# Cartilage oligomeric matrix protein (Comp) in Mus musculus

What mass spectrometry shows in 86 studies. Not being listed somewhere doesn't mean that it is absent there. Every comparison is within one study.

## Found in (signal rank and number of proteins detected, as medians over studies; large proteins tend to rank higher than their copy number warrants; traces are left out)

bone marrow stromal cells: #37 of 800 (1 study)
nucleus pulposus: #99 of 4300 (1 study)
tendon: #110 of 2300 (3 studies, 44 to 140)
forepaw: #170 of 3500 (1 study)
cochlea: #140 of 1500 (1 study)
trachea: #150 of 1300 (1 study)
flexor digitorum brevis muscle: #190 of 1700 (1 study)
thoracic aorta: #420 of 7900 (1 study)
synovial fluid: #210 of 2000 (1 study)
urine: #220 of 1200 (2 studies, 140 to 300)
aortic arch: #340 of 1700 (1 study)
tenocytes: #800 of 6200 (1 study)
calvaria: #720 of 4600 (1 study)
muscle-tendon junction: #650 of 3400 (1 study)
blood plasma: #370 of 1000 (6 studies, 230 to 670)
soleus muscle: #720 of 3300 (6 studies, 390 to 1300)
ear dermis: #600 of 2000 (1 study)
cerebrospinal fluid: #650 of 1900 (3 studies, 410 to 1300)
aortic root: #780 of 2400 (1 study)
Hoxb8-FL cells: #830 of 2600 (1 study)
blood serum: #470 of 840 (3 studies, 310 to 630)
diaphragm: #1800 of 6100 (1 study)
skeletal muscle: #1800 of 3800 (5 studies, 1300 to 4100)
reticulocytes: #1500 of 2500 (1 study)
bone marrow: #1600 of 2600 (1 study)
forearm bone: #2500 of 6400 (1 study)
primary myoblasts: #2500 of 6000 (1 study)
liver-recruited macrophages: #2300 of 4600 (1 study)
femur: #2100 of 3700 (2 studies, 510 to 3700)
NCU10K cells: #2100 of 3600 (1 study)
pelvis: #2800 of 6100 (1 study)
cortical astrocytes: #3000 of 6500 (1 study)
quadriceps muscle: #2600 of 4200 (2 studies, 2100 to 3100)
back skin: #2400 of 3600 (1 study)
activated CD4+ T cells: #2900 of 4800 (1 study)
colon (Mus musculus with Citrobacter rodentium): #2900 of 4700 (1 study)
podocytes: #3800 of 7400 (1 study)
heart left ventricle: #3200 of 5100 (1 study)
heart: #3400 of 5400 (2 studies, 3300 to 3500)
microglia: #4000 of 7400 (1 study)
marginal zone B cells: #3300 of 4900 (1 study)
splenic marginal zone B cells: #3300 of 4900 (1 study)
blood myeloid cells: #3800 of 6000 (1 study)
embryonic fibroblasts: #4000 of 6700 (3 studies, 2900 to 4400)
B cells: #3900 of 6000 (1 study)
muscle stem cells: #4200 of 6900 (1 study)
N9 microglia: #4100 of 6300 (1 study)
NSC-34 cells: #4200 of 6300 (1 study)
Th2 cells: #4500 of 7200 (1 study)

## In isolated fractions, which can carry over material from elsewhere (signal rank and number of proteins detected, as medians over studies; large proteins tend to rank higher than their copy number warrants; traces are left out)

tail tendon, soluble fraction: #77 of 2600 (1 study)
tail tendon, high salt/SDS extract: #56 of 1100 (1 study)
Melan-A cells, extracellular vesicles: #52 of 830 (1 study)
C2C12 cells, extracellular vesicles: #55 of 540 (1 study)
mouse embryonic fibroblasts, extracellular vesicles: #60 of 380 (1 study)
cultured cancer cell lines, extracellular vesicles: #120 of 1400 (1 study)
cytotoxic T cells, extracellular vesicles: #160 of 1500 (1 study)
B16-F1 cells, extracellular vesicles: #240 of 1500 (1 study)
dermal fibroblasts, culture medium: #130 of 440 (1 study)
bone marrow neutrophils, neutrophil extracellular traps (Mus musculus with SFTS virus): #490 of 4200 (1 study)
B16-F10 cells, extracellular vesicles: #290 of 1300 (1 study)
MIN6 cells, extracellular vesicles: #260 of 1100 (1 study)
B16-F1R2 cells, extracellular vesicles: #330 of 1500 (1 study)
brain endothelial cells, extracellular vesicles: #640 of 4900 (1 study)
primary hepatocytes, culture medium: #760 of 2900 (1 study)

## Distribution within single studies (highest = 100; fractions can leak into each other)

tendon 100, muscle-tendon junction 10, skeletal muscle 1
fractions of 4T1 cells: small extracellular vesicles 100, 2800 g pellet 11, large extracellular vesicles 9

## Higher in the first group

trametinib plus nintedanib (3 days) vs untreated [secreted proteins in concentrated culture supernatant of mouse 9091 pancreatic cancer cells]: 8.8× (n=3)
trametinib plus nintedanib (7 days) vs untreated [secreted proteins in concentrated culture supernatant of mouse 9091 pancreatic cancer cells]: 4.3× (n=3)
high-fat diet vs regular chow diet, 3 months [aorta of Ldlr-deficient mice]: 18× (n=4)
high-fat diet vs regular chow diet, 6 months [aorta of Ldlr-deficient mice]: 49× (n=4)
angiotensin II infusion vs no angiotensin II, in control mice [whole aorta of Srf-floxed mice treated with tamoxifen]: 2.4× (n=6)
MYCi361 vs untreated, both activated [primary B cells from mouse lymph nodes]: 1.8× (n=3)
anti-CD40 (40 h) vs naive [B cells purified from lymph nodes of adult C57BL/6 mice]: 3.5× (n=3)
heterozygous Chchd10 mutant knock-in vs wild type [heart tissue of mice]: 4.4× (n=4)
AAV wild-type Rbm20 vs PBS, in wild-type mice [hearts of mice]: 7.5× (n=4)
Rbm20-R636Q homozygous (DCM) vs wild type, both given PBS [hearts of mice]: 2.7× (n=4)
high-fat diet, L-NAME and chronic hypoxia vs standard chow diet [right ventricle of adult mice]: 4.2× (n=4)
chronic hypoxia vs standard chow diet (normoxia) [right ventricle of adult mice]: 4.2× (n=4)
hypergravity (3 g) vs normal gravity (1 g) [soleus muscle of adult male C57BL/6J mice]: 1.5× (n=5)
smooth muscle-specific LRP1 knockout vs wild type [superior mesenteric artery of 14-week-old mice]: quantified only in LRP1 knockout (n=4)
old (20 months) vs young (3 months) [ventricular septum of male C57BL/6J mice]: 1.9× (n=5)

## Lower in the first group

LPS + IL-4 stimulation vs naive [primary B cells from mouse lymph nodes, activated in culture]: 2.9× (n=3)
anti-IgM (40 h) vs naive [B cells purified from lymph nodes of adult C57BL/6 mice]: 3.8× (n=3)
anti-IgM + anti-CD40 (40 h) vs naive [B cells purified from lymph nodes of adult C57BL/6 mice]: 2.9× (n=3)
anti-IgM + anti-CD40 + IL-4 (40 h) vs naive [B cells purified from lymph nodes of adult C57BL/6 mice]: 3.6× (n=3)
anti-IgM + IL-4 (40 h) vs naive [B cells purified from lymph nodes of adult C57BL/6 mice]: quantified only in naive (n=3)
5 days after Trypanosoma brucei brucei infection vs before infection, in haptoglobin-knockout mice [blood plasma of haptoglobin-knockout mice]: 3.2× (n=4)
12 days after Trypanosoma brucei brucei infection vs before infection, in control Black mice [blood plasma of C57BL/6 (Black) mice]: 4.4× (n=3)
12 days after Trypanosoma brucei brucei infection vs before infection, in haptoglobin-knockout mice [blood plasma of haptoglobin-knockout mice]: 4.3× (n=3)
FOXK1 overexpression vs empty vector, both activated with CD3/CD28 for 24 h [primary CD4+ T cells from mice transduced with a Foxk1 vector vs primary CD4+ T cells from mice transduced with an empty vector]: 1.6× (n=4)
RDEB vs wild type, 10 weeks old [forepaws of mice]: 1.9× (n=3)
Coxiella burnetii infection vs uninfected [extracellular vesicles from J774 mouse macrophage cultures]: 1.6×

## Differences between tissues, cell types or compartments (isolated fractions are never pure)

exosomes vs parental cell lysate [Mus musculus T-cell blasts]: quantified only in CD8 exosomes (n=3)
tendon vs central muscle [soleus muscle of mice, dissected into parts]: 51× higher (n=4)
tendon vs muscle-tendon junction [soleus muscle of mice, dissected into parts]: 8.2× higher (n=4)